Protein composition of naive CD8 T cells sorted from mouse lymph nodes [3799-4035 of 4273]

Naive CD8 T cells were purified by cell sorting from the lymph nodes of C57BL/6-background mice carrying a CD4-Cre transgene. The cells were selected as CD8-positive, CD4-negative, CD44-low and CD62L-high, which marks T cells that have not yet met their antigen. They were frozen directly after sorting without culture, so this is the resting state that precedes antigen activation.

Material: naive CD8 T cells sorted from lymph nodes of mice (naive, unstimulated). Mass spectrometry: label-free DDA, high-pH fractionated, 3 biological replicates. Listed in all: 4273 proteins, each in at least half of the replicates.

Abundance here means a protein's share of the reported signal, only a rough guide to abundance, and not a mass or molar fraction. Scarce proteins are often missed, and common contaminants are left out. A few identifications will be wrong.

gene	description	amount (ppm)	found in
Cenpc	Centromere protein C	5.4	3/3
Pi4kb	Phosphatidylinositol 4-kinase beta	5.4	2/3
Poc1b	POC1 centriolar protein homolog B	5.4	3/3
Ccdc97	Coiled-coil domain-containing protein 97	5.4	3/3
Stambp	STAM-binding protein	5.4	3/3
Snf8	Vacuolar-sorting protein SNF8	5.3	2/3
Ifrd1	Interferon-related developmental regulator 1	5.3	3/3
Bckdhb	2-oxoisovalerate dehydrogenase subunit beta, mitochondrial	5.3	3/3
Sin3b	Paired amphipathic helix protein Sin3b	5.3	3/3
Ifrd2	Interferon-related developmental regulator 2	5.3	3/3
Secisbp2	Selenocysteine insertion sequence-binding protein 2	5.3	2/3
Mark3	MAP/microtubule affinity-regulating kinase 3	5.3	2/3
Pex3	Peroxisomal biogenesis factor 3	5.3	2/3
Poglut1	Protein O-glucosyltransferase 1	5.3	3/3
Ears2	Nondiscriminating glutamyl-tRNA synthetase EARS2, mitochondrial	5.3	3/3
Tmbim6	Bax inhibitor 1	5.2	3/3
Rbms1	RNA-binding motif, single-stranded-interacting protein 1	5.2	2/3
Nucb2	Nucleobindin-2	5.2	3/3
Slain2	SLAIN motif-containing protein 2	5.2	3/3
Kansl3	KAT8 regulatory NSL complex subunit 3	5.2	3/3
Mcat	Malonyl-CoA-acyl carrier protein transacylase, mitochondrial	5.2	2/3
Slc7a1	High affinity cationic amino acid transporter 1	5.2	2/3
Ube2q1	Ubiquitin-conjugating enzyme E2 Q1	5.2	3/3
Man1a2	Mannosyl-oligosaccharide 1,2-alpha-mannosidase IB	5.2	3/3
Ptpn12	Tyrosine-protein phosphatase non-receptor type 12	5.2	3/3
Kif3b	Kinesin-like protein KIF3B	5.2	3/3
Q9CQ90	Uncharacterized protein C9orf85 homolog	5.2	3/3
Galnt6	Polypeptide N-acetylgalactosaminyltransferase 6	5.2	2/3
Golga5	Golgin subfamily A member 5	5.2	3/3
Jak3	Tyrosine-protein kinase JAK3	5.2	2/3
Agfg2	Arf-GAP domain and FG repeat-containing protein 2	5.2	2/3
Ing3	Inhibitor of growth protein 3	5.2	3/3
Atp5mg	ATP synthase F(0) complex subunit g, mitochondrial	5.2	3/3
Klc4	Kinesin light chain 4	5.1	3/3
Retreg3	Reticulophagy regulator 3	5.1	3/3
Bltp3b	Bridge-like lipid transfer protein family member 3B	5.1	3/3
Tulp3	Tubby-related protein 3	5.1	3/3
Tubgcp6	Gamma-tubulin complex component 6	5.1	3/3
Mrgbp	MRG/MORF4L-binding protein	5.1	3/3
Brms1l	Breast cancer metastasis-suppressor 1-like protein	5.1	3/3
Znf330	Zinc finger protein 330	5.1	3/3
Lxn	Latexin	5.1	2/3
Znf771	Zinc finger protein 771	5.1	3/3
Cd37	Leukocyte antigen CD37	5.1	3/3
Mrpl41	Large ribosomal subunit protein mL41	5	3/3
Sdf2	Stromal cell-derived factor 2	5	3/3
Ranbp10	Ran-binding protein 10	5	3/3
Ubqln2	Ubiquilin-2	5	2/3
Cep120	Centrosomal protein of 120 kDa	5	2/3
Scfd2	Sec1 family domain-containing protein 2	5	3/3
Golga2	Golgin subfamily A member 2	5	3/3
Eurl	Protein EURL homolog	5	3/3
Xdh	Xanthine dehydrogenase/oxidase	5	3/3
Vps26c	Vacuolar protein sorting-associated protein 26C	5	3/3
Prxl2a	Peroxiredoxin-like 2A	5	2/3
Zfp91	E3 ubiquitin-protein ligase ZFP91	5	3/3
Nars2	Asparaginyl-tRNA synthetase	5	2/3
Relb	Transcription factor RelB	5	3/3
Srfbp1	Serum response factor-binding protein 1	5	2/3
Icam1	Intercellular adhesion molecule 1	5	3/3
Zw10	Centromere/kinetochore protein zw10 homolog	5	3/3
Ppfia1	Ppfia1 protein	5	3/3
Ift25	Intraflagellar transport protein 25 homolog	5	3/3
Sh2d3c	SH2 domain-containing protein 3C	4.9	3/3
Mtm1	Myotubularin	4.9	3/3
Aptx	Aprataxin	4.9	2/3
Pi4k2a	Phosphatidylinositol 4-kinase type 2-alpha	4.9	3/3
Med19	Mediator of RNA polymerase II transcription subunit 19	4.9	3/3
Cyba	Cytochrome b-245 light chain	4.9	2/3
Vwa8	von Willebrand factor A domain-containing protein 8	4.9	3/3
Myo1c	Unconventional myosin-Ic	4.9	3/3
Srp9	Signal recognition particle 9 kDa protein	4.8	3/3
Rptor	Regulatory-associated protein of mTOR	4.8	3/3
Bcs1l	Mitochondrial chaperone BCS1	4.8	3/3
Eef1akmt2	EEF1A lysine methyltransferase 2	4.8	3/3
Msh3	DNA mismatch repair protein Msh3	4.8	3/3
Ebag9	Receptor-binding cancer antigen expressed on SiSo cells	4.8	3/3
Gtf2h1	General transcription factor IIH subunit 1	4.8	3/3
Gpr68	G-protein coupled receptor 68	4.8	3/3
Zc3h3	Zinc finger CCCH domain-containing protein 3	4.8	2/3
Eif2d	Eukaryotic translation initiation factor 2D	4.8	3/3
Ddx60	DExD/H box helicase 60	4.8	2/3
Tsr2	Pre-rRNA-processing protein TSR2 homolog	4.8	2/3
Mapk7	Mitogen-activated protein kinase 7	4.8	2/3
Ube2d1	Ubiquitin-conjugating enzyme E2 D1	4.8	2/3
Ndrg2	Protein NDRG2	4.8	3/3
Aldh7a1	Alpha-aminoadipic semialdehyde dehydrogenase	4.8	3/3
Kbtbd4	Kelch repeat and BTB domain-containing protein 4	4.7	3/3
Tmem168	Transmembrane protein 168	4.7	3/3
Fiz1	Flt3-interacting zinc finger protein 1	4.7	2/3
Tmem254	Transmembrane protein 254	4.7	2/3
Osbpl2	Oxysterol-binding protein-related protein 2	4.7	3/3
Tceanc2	Transcription elongation factor A N-terminal and central domain-containing protein 2	4.7	3/3
Mlycd	Malonyl-CoA decarboxylase, mitochondrial	4.7	3/3
E2f4	Transcription factor E2F4	4.7	3/3
Q8C5K5	Uncharacterized protein CXorf38 homolog	4.7	3/3
Gpaa1	GPI-anchor transamidase component GPAA1	4.7	3/3
Znf280d	Zinc finger protein 280D	4.7	2/3
Arhgap26	Rho GTPase-activating protein 26	4.6	3/3
Snx9	Sorting nexin-9	4.6	3/3
Tatdn2	TatD DNase domain containing 2	4.6	3/3
Trim26	Tripartite motif-containing protein 26	4.6	3/3
Rdh11	Retinol dehydrogenase 11	4.6	2/3
Mdm1	Nuclear protein MDM1	4.6	3/3
Mrpl34	Large ribosomal subunit protein bL34m	4.6	3/3
Spata6	Spermatogenesis-associated protein 6	4.6	2/3
Tada2b	Transcriptional adapter	4.6	3/3
Fhip2a	FHF complex subunit HOOK interacting protein 2A	4.6	3/3
Ptpra	Receptor-type tyrosine-protein phosphatase alpha	4.6	3/3
Map2k5	Dual specificity mitogen-activated protein kinase kinase 5	4.6	3/3
Mrpl21	Large ribosomal subunit protein bL21m	4.6	3/3
Coro2a	Coronin-2A	4.6	3/3
Msl2	E3 ubiquitin-protein ligase MSL2	4.6	3/3
Churc1	Protein Churchill	4.5	2/3
Smpd2	Sphingomyelin phosphodiesterase 2	4.5	3/3
Nxn	Nucleoredoxin	4.5	3/3
Itprip	Inositol 1,4,5-trisphosphate receptor-interacting protein	4.5	2/3
Pdxdc1	Pyridoxal-dependent decarboxylase domain-containing protein 1	4.5	3/3
Pced1b	PC-esterase domain-containing protein 1B	4.5	3/3
Ecd	Protein ecdysoneless homolog	4.5	3/3
Htatip2	Protein HTATIP2	4.5	3/3
Them4	Acyl-coenzyme A thioesterase THEM4	4.5	3/3
Birc2	Baculoviral IAP repeat-containing protein 2	4.4	3/3
Tab1	TGF-beta-activated kinase 1 and MAP3K7-binding protein 1	4.4	2/3
Ptpn23	Tyrosine-protein phosphatase non-receptor type 23	4.4	3/3
Emc4	ER membrane protein complex subunit 4	4.4	2/3
Ncdn	Neurochondrin	4.4	3/3
Cep250	Centrosome-associated protein CEP250	4.4	2/3
Srp19	Signal recognition particle 19 kDa protein	4.4	2/3
Pdp2	[Pyruvate dehydrogenase [acetyl-transferring]]-phosphatase 2, mitochondrial	4.4	2/3
Cdca7l	Cell division cycle-associated 7-like protein	4.4	2/3
Inpp5k	Inositol polyphosphate 5-phosphatase K	4.4	2/3
Slc9a9	Sodium/hydrogen exchanger 9	4.4	3/3
Zc3h12d	Probable ribonuclease ZC3H12D	4.4	3/3
Ano10	Anoctamin-10	4.4	3/3
Tmco6	Transmembrane and coiled-coil domain-containing protein 6	4.4	3/3
Map2k6	Dual specificity mitogen-activated protein kinase kinase 6	4.4	2/3
Uap1	UDP-N-acetylhexosamine pyrophosphorylase	4.4	3/3
Gcfc2	Intron Large complex component GCFC2	4.3	2/3
Prim2	DNA primase large subunit	4.3	3/3
Trim30a	Tripartite motif-containing protein 30A	4.3	3/3
Adam17	Disintegrin and metalloproteinase domain-containing protein 17	4.3	2/3
Hbs1l	HBS1-like protein	4.3	3/3
Rnf169	E3 ubiquitin-protein ligase RNF169	4.3	3/3
Ndufb4	NADH dehydrogenase [ubiquinone] 1 beta subcomplex subunit 4	4.3	2/3
Osbpl5	Oxysterol-binding protein-related protein 5	4.3	3/3
Dcaf5	DDB1- and CUL4-associated factor 5	4.3	3/3
Kctd10	BTB/POZ domain-containing adapter for CUL3-mediated RhoA degradation protein 3	4.3	3/3
Rraga	Ras-related GTP-binding protein A	4.3	2/3
Rdh13	Retinol dehydrogenase 13	4.2	2/3
Ralb	Ras-related protein Ral-B	4.2	3/3
Ankrd28	Serine/threonine-protein phosphatase 6 regulatory ankyrin repeat subunit A	4.2	3/3
Cyb5r4	Cytochrome b5 reductase 4	4.2	2/3
Nfx1	Transcriptional repressor NF-X1	4.2	3/3
Cops7b	COP9 signalosome complex subunit 7b	4.2	3/3
Endog	Endonuclease G, mitochondrial	4.2	3/3
Elf4	ETS-related transcription factor Elf-4	4.2	3/3
Bsg	Basigin	4.2	3/3
Scamp2	Secretory carrier-associated membrane protein 2	4.2	2/3
Fahd2a	Oxaloacetate tautomerase Fahd2a, mitochondrial	4.2	3/3
Dync1li2	Cytoplasmic dynein 1 light intermediate chain 2	4.2	2/3
Rab19	Ras-related protein Rab-19	4.2	3/3
Dnajb12	DnaJ homolog subfamily B member 12	4.2	2/3
Dok1	Docking protein 1	4.1	3/3
Ofd1	Centriole and centriolar satellite protein OFD1	4.1	3/3
Arl2	ADP-ribosylation factor-like protein 2	4.1	3/3
Poc5	Centrosomal protein POC5	4.1	3/3
Zfp292	Zinc finger protein 292	4.1	3/3
Cep170	Centrosomal protein of 170 kDa	4.1	3/3
Elp5	Elongator complex protein 5	4.1	3/3
Dnajc21	DnaJ homolog subfamily C member 21	4.1	2/3
Rdh12	Retinol dehydrogenase 12	4.1	3/3
Snx20	Sorting nexin-20	4.1	2/3
Erich1	Glutamate rich 1	4.1	2/3
Aldh2	Aldehyde dehydrogenase, mitochondrial	4	2/3
Zfc3h1	Zinc finger, C3H1-type containing	4	3/3
Rreb1	Ras-responsive element-binding protein 1	4	3/3
Whr1	Winged helix repair factor 1	4	2/3
Zbtb1	Zinc finger and BTB domain-containing protein 1	4	2/3
Mrps23	Small ribosomal subunit protein mS23	4	2/3
Aagab	Alpha- and gamma-adaptin-binding protein p34	4	2/3
Msl1	Male-specific lethal 1 homolog	4	3/3
Mt-Cyb	Cytochrome b	4	2/3
Rfx5	DNA-binding protein Rfx5	4	3/3
Zmym4	Zinc finger MYM-type protein 4	4	3/3
Gltp	Glycolipid transfer protein	4	3/3
Rtn4ip1	NAD(P)H oxidoreductase RTN4IP1, mitochondrial	4	3/3
Ubqln4	Ubiquilin-4	4	2/3
Map3k5	Mitogen-activated protein kinase kinase kinase 5	4	3/3
Sirt5	NAD-dependent protein deacylase sirtuin-5, mitochondrial	4	3/3
Mrpl4	Large ribosomal subunit protein uL4m	3.9	2/3
Cog3	Conserved oligomeric Golgi complex subunit 3	3.9	2/3
Siae	Sialate O-acetylesterase	3.9	2/3
Tbrg1	Transforming growth factor beta regulator 1	3.9	3/3
Slc30a6	Zinc transporter 6	3.9	2/3
Zyg11b	Protein zyg-11 homolog B	3.9	2/3
Trim24	Transcription intermediary factor 1-alpha	3.8	3/3
Foxred1	FAD-dependent oxidoreductase domain-containing protein 1	3.8	3/3
Resf1	Retroelement silencing factor 1	3.8	3/3
Prkd3	Serine/threonine-protein kinase D3	3.8	2/3
Zer1	Protein zer-1 homolog	3.8	3/3
Mink1	Misshapen-like kinase 1	3.8	2/3
Ppp3cc	Serine/threonine-protein phosphatase 2B catalytic subunit gamma isoform	3.8	2/3
Cyth2	Cytohesin-2	3.8	3/3
Pfdn4	Prefoldin subunit 4	3.8	2/3
Mknk1	MAP kinase-interacting serine/threonine-protein kinase 1	3.8	2/3
Zcrb1	Zinc finger CCHC-type and RNA-binding motif-containing protein 1	3.8	2/3
Fbxl8	F-box/LRR-repeat protein 8	3.8	3/3
Fastkd2	FAST kinase domain-containing protein 2, mitochondrial	3.7	2/3
Tomm22	Mitochondrial import receptor subunit TOM22 homolog	3.7	3/3
Ap3m2	AP-3 complex subunit mu-2	3.7	3/3
Ubxn2b	UBX domain-containing protein 2B	3.7	2/3
Mrpl14	Large ribosomal subunit protein uL14m	3.7	2/3
Slc4a2	Anion exchange protein 2	3.7	3/3
Pdzd8	PDZ domain-containing protein 8	3.7	2/3
Cisd1	CDGSH iron-sulfur domain-containing protein 1	3.7	2/3
Ipo13	Importin-13	3.7	2/3
Pggt1b	Geranylgeranyl transferase type-1 subunit beta	3.7	3/3
Cep41	Centrosomal protein of 41 kDa	3.7	2/3
Filip1l	Filamin A-interacting protein 1-like	3.7	3/3
Ndufaf4	NADH dehydrogenase [ubiquinone] 1 alpha subcomplex assembly factor 4	3.6	3/3
Lrrc40	Leucine-rich repeat-containing protein 40	3.6	3/3
Traf5	TNF receptor-associated factor 5	3.6	2/3
Agap3	Arf-GAP with GTPase, ANK repeat and PH domain-containing protein 3	3.6	3/3
Arfgap3	ADP-ribosylation factor GTPase-activating protein 3	3.6	3/3
Ddx59	Probable ATP-dependent RNA helicase DDX59	3.6	3/3
Timeless	Protein timeless homolog	3.6	2/3
Ifit2	Interferon-induced protein with tetratricopeptide repeats 2	3.6	3/3
Pan2	PAN2-PAN3 deadenylation complex catalytic subunit Pan2	3.6	3/3
Pfdn2	Prefoldin subunit 2	3.6	2/3
Abcb8	Mitochondrial potassium channel ATP-binding subunit	3.6	3/3
Pea15	Astrocytic phosphoprotein PEA-15	3.5	2/3
Gale	UDP-glucose 4-epimerase	3.5	2/3
Amfr	E3 ubiquitin-protein ligase AMFR	3.5	3/3
Sh2d2a	SH2 domain-containing protein 2A	3.5	2/3
Fars2	Phenylalanine--tRNA ligase, mitochondrial	3.5	3/3
Trmu	Mitochondrial tRNA-specific 2-thiouridylase 1	3.5	3/3